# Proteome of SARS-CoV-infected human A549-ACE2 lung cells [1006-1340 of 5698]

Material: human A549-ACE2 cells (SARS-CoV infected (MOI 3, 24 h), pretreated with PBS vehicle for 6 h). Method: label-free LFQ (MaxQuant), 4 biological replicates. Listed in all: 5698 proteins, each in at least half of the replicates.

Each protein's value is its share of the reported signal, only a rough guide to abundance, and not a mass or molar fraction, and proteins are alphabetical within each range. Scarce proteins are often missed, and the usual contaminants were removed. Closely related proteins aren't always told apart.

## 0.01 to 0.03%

| Symbol | Accession |
| --- | --- |
| AATF | Q9NY61 |
| ABCF2 | Q9UG63 |
| ABRACL | Q9P1F3 |
| ACADVL | P49748 |
| ACE2 | Q9BYF1 |
| ACO1 | P21399 |
| ACO2 | Q99798 |
| ACOT7 | O00154 |
| ACOX3 | O15254 |
| ADRM1 | Q16186 |
| ADSL | P30566 |
| ADSS2 | P30520 |
| AGPS | O00116 |
| AIP | O00170 |
| AK4 | P27144 |
| ALDH18A1 | P54886 |
| ALDH1B1 | P30837 |
| ALDH3A2 | P51648 |
| ANKLE2 | Q86XL3 |
| ANXA11 | P50995 |
| ANXA3 | P12429 |
| ANXA6 | P08133 |
| ANXA7 | P20073 |
| API5 | Q9BZZ5 |
| APOL2 | Q9BQE5 |
| APP | P05067 |
| ARCN1 | P48444 |
| ARFGAP1 | Q8N6T3 |
| ARHGAP1 | Q07960 |
| ARL6IP5 | O75915 |
| ASNS | P08243 |
| ATL3 | Q6DD88 |
| ATP1B1 | P05026 |
| ATP5PD | O75947 |
| ATP6V1E1 | P36543 |
| AUP1 | Q9Y679 |
| BAG2 | O95816 |
| BAG6 | P46379 |
| BID | P55957 |
| CALD1 | Q05682 |
| CBR3 | O75828 |
| CCAR2 | Q8N163 |
| CCDC47 | Q96A33 |
| CD81 | P60033 |
| CDC42BPA | Q5VT25 |
| CDK12 | Q9NYV4 |
| CEP350 | Q5VT06 |
| CHCHD4 | Q8N4Q1 |
| CHLSN | Q9BRJ6 |
| CHMP2B | Q9UQN3 |
| CHMP4A | Q9BY43 |
| CIAPIN1 | Q6FI81 |
| CKAP5 | Q14008 |
| CLINT1 | Q14677 |
| CLUH | O75153 |
| CMPK1 | P30085 |
| CNBP | P62633 |
| COG4 | Q9H9E3 |
| COMT | P21964 |
| COPB2 | P35606 |
| COPG1 | Q9Y678 |
| COPS3 | Q9UNS2 |
| COX17 | Q14061 |
| COX7C | P15954 |
| CPSF6 | Q16630 |
| CRK | P46108 |
| CSDE1 | O75534 |
| CTBP2 | P56545 |
| CTNNA1 | P35221 |
| CTSB | P07858 |
| CYBA | P13498 |
| CYFIP1 | Q7L576 |
| DARS2 | Q6PI48 |
| DBN1 | Q16643 |
| DBNL | Q9UJU6 |
| DCTN1 | Q14203 |
| DDB1 | Q16531 |
| DDX18 | Q9NVP1 |
| DDX42 | Q86XP3 |
| DDX46 | Q7L014 |
| DHX16 | O60231 |
| DNAJA2 | O60884 |
| DNAJC9 | Q8WXX5 |
| DNM1 | Q05193 |
| DNMT1 | P26358 |
| DTD1 | Q8TEA8 |
| DUSP3 | P51452 |
| DYNC1LI1 | Q9Y6G9 |
| DYNC1LI2 | O43237 |
| EIF2A | Q9BY44 |
| EIF3J | O75822 |
| EIF4G2 | P78344 |
| EMD | P50402 |
| EML4 | Q9HC35 |
| EMP3 | P54852 |
| ERGIC1 | Q969X5 |
| ERO1A | Q96HE7 |
| ERP29 | P30040 |
| ETF1 | P62495 |
| ETHE1 | O95571 |
| EXOC2 | Q96KP1 |
| EXOC4 | Q96A65 |
| FADS2 | O95864 |
| FAM107B | Q9H098 |
| FDXR | P22570 |
| FH | P07954 |
| FKBP2 | P26885 |
| FLOT2 | Q14254 |
| GALNT2 | Q10471 |
| GAR1 | Q9NY12 |
| GBE1 | Q04446 |
| GIPC1 | O14908 |
| GLRX | P35754 |
| GMFB | P60983 |
| GNAI2 | P04899 |
| GNB2 | P62879 |
| GNG12 | Q9UBI6 |
| GNPNAT1 | Q96EK6 |
| GOT1 | P17174 |
| GPC1 | P35052 |
| GPD2 | P43304 |
| GRB2 | P62993 |
| GRN | P28799 |
| GRPEL1 | Q9HAV7 |
| GRSF1 | Q12849 |
| GSS | P48637 |
| GTF2I | P78347 |
| HACD2 | Q6Y1H2 |
| HADH | Q16836 |
| HARS1 | P12081 |
| HAT1 | O14929 |
| HCFC1 | P51610 |
| HDAC1 | Q13547 |
| HDHD5 | Q9BXW7 |
| HEXA | P06865 |
| HINT2 | Q9BX68 |
| HM13 | Q8TCT9 |
| HNRNPH2 | P55795 |
| HOOK1 | Q9UJC3 |
| HP1BP3 | Q5SSJ5 |
| HS1BP3 | Q53T59 |
| HSD17B12 | Q53GQ0 |
| HSP90AB4P | Q58FF6 |
| HTATIP2 | Q9BUP3 |
| HYPK | Q9NX55 |
| IDE | P14735 |
| IDI1 | Q13907 |
| IGF2R | P11717 |
| IL18 | Q14116 |
| INF2 | Q27J81 |
| IRF2BP2 | Q7Z5L9 |
| ITGA3 | P26006 |
| KIF5B | P33176 |
| KIFC1 | Q9BW19 |
| KNTC1 | P50748 |
| KTN1 | Q86UP2 |
| LAMP2 | P13473 |
| LAMTOR5 | O43504 |
| LETM1 | O95202 |
| LMAN2 | Q12907 |
| LMNB2 | Q03252 |
| LPP | Q93052 |
| LRRC47 | Q8N1G4 |
| LSM14A | Q8ND56 |
| LSM8 | O95777 |
| LYPLA1 | O75608 |
| MAGOH/MAGOHB | P61326 |
| MAP4K3 | Q8IVH8 |
| MCTS1 | Q9ULC4 |
| MID1 | O15344 |
| MIX23 | Q4VC31 |
| MLEC | Q14165 |
| MPRIP | Q6WCQ1 |
| MPZL1 | O95297 |
| MRPS2 | Q9Y399 |
| MRTO4 | Q9UKD2 |
| MT2A/MT1X/MT1G | P02795 |
| MTCL1 | Q9Y4B5 |
| MTHFD2 | P13995 |
| MTREX | P42285 |
| MYO9A | B2RTY4 |
| NAA15 | Q9BXJ9 |
| NANS | Q9NR45 |
| NAT10 | Q9H0A0 |
| NBEAL1 | Q6ZS30 |
| NCKAP1 | Q9Y2A7 |
| NDRG1 | Q92597 |
| NDUFB10 | O96000 |
| NDUFB11 | Q9NX14 |
| NDUFS1 | P28331 |
| NDUFS2 | O75306 |
| NDUFS3 | O75489 |
| NDUFS6 | O75380 |
| NDUFV1 | P49821 |
| NIBAN2 | Q96TA1 |
| NKRF | O15226 |
| NOP58 | Q9Y2X3 |
| NPM3 | O75607 |
| NT5C2 | P49902 |
| NUCB1 | Q02818 |
| NUFIP2 | Q7Z417 |
| NUMA1 | Q14980 |
| NUP133 | Q8WUM0 |
| NUP62 | P37198 |
| NUP93 | Q8N1F7 |
| PABPC4 | Q13310 |
| PAK2 | Q13177 |
| PBK | Q96KB5 |
| PCMT1 | P22061 |
| PCNP | Q8WW12 |
| PCYOX1 | Q9UHG3 |
| PDAP1 | Q13442 |
| PDHA1 | P08559 |
| PDHB | P11177 |
| PELO | Q9BRX2 |
| PFDN1 | O60925 |
| PFN2 | P35080 |
| PGLS | O95336 |
| PGRMC2 | O15173 |
| PHF5A | Q7RTV0 |
| PNPO | Q9NVS9 |
| POLR1E | Q9GZS1 |
| PPIL1 | Q9Y3C6 |
| PPME1 | Q9Y570 |
| PPP1R14B | Q96C90 |
| PPP5C | P53041 |
| PRMT5 | O14744 |
| PRNP | P04156 |
| PROCR | Q9UNN8 |
| PRPF18 | Q99633 |
| PRPSAP2 | O60256 |
| PSMD5 | Q16401 |
| PSMD8 | P48556 |
| PSMD9 | O00233 |
| PSME3IP1 | Q9GZU8 |
| PSMF1 | Q92530 |
| QARS1 | P47897 |
| RAB11FIP1 | Q6WKZ4 |
| RANGAP1 | P46060 |
| RBM25 | P49756 |
| RBM4 | Q9BWF3 |
| RCC1 | P18754 |
| RCN2 | Q14257 |
| RFC2 | P35250 |
| RHOG | P84095 |
| RMC1 | Q96DM3 |
| RPA2 | P15927 |
| RPL26L1 | Q9UNX3 |
| RPL7L1 | Q6DKI1 |
| RUVBL2 | Q9Y230 |
| S100A16 | Q96FQ6 |
| SAFB | Q15424 |
| SAR1B | Q9Y6B6 |
| SARS1 | P49591 |
| SCAMP2 | O15127 |
| SCARB2 | Q14108 |
| SCFD1 | Q8WVM8 |
| SCO1 | O75880 |
| SEC13 | P55735 |
| SEC23A | Q15436 |
| SEC61A1 | P61619 |
| SEPTIN7 | Q16181 |
| SERPINB6 | P35237 |
| SF3A1 | Q15459 |
| SGMS2 | Q8NHU3 |
| SH3BGRL3 | Q9H299 |
| SLC25A1 | P53007 |
| SLC35F6 | Q8N357 |
| SMAD2 | Q15796 |
| SMS | P52788 |
| SMU1 | Q2TAY7 |
| SNRNP40 | Q96DI7 |
| SNRPA1 | P09661 |
| SNRPB2 | P08579 |
| SNX12 | Q9UMY4 |
| SNX8 | Q9Y5X2 |
| SPAG9 | O60271 |
| SPCS2 | Q15005 |
| SPINT2 | O43291 |
| SPR | P35270 |
| SPTLC1 | O15269 |
| SQOR | Q9Y6N5 |
| SRC | P12931 |
| SRI | P30626 |
| SRP54 | P61011 |
| SRP72 | O76094 |
| SRSF5 | Q13243 |
| SRSF6 | Q13247 |
| SSBP1 | Q04837 |
| SSR1 | P43307 |
| STT3B | Q8TCJ2 |
| STX16 | O14662 |
| SUCLG2 | Q96I99 |
| SURF4 | O15260 |
| SWAP70 | Q9UH65 |
| SYNGR2 | O43760 |
| SYPL1 | Q16563 |
| TACO1 | Q9BSH4 |
| TAX1BP3 | O14907 |
| TBRG4 | Q969Z0 |
| TFG | Q92734 |
| TM9SF2 | Q99805 |
| TMED9 | Q9BVK6 |
| TMEM109 | Q9BVC6 |
| TMEM256 | Q8N2U0 |
| TMEM43 | Q9BTV4 |
| TMX2 | Q9Y320 |
| TNKS1BP1 | Q9C0C2 |
| TOMM7 | Q9P0U1 |
| TOP1 | P11387 |
| TP53I3 | Q53FA7 |
| TPD52 | P55327 |
| TPR | P12270 |
| TRA2B | P62995 |
| TRIR | Q9BQ61 |
| TUBA4A | P68366 |
| TWF1 | Q12792 |
| TWF2 | Q6IBS0 |
| TXNDC12 | O95881 |
| UBAP2L | Q14157 |
| UBE2A | P49459 |
| UBE2D2/UBE2D3 | P62837 |
| UBE2K | P61086 |
| UBR4 | Q5T4S7 |
| UBXN4 | Q92575 |
| UCK2 | Q9BZX2 |
| UQCR10 | Q9UDW1 |
| UQCRQ | O14949 |
| USP5 | P45974 |
| VASP | P50552 |
| VBP1 | P61758 |
| WBP11 | Q9Y2W2 |
| WDR43 | Q15061 |
| WDR77 | Q9BQA1 |
| ZNRD2 | O60232 |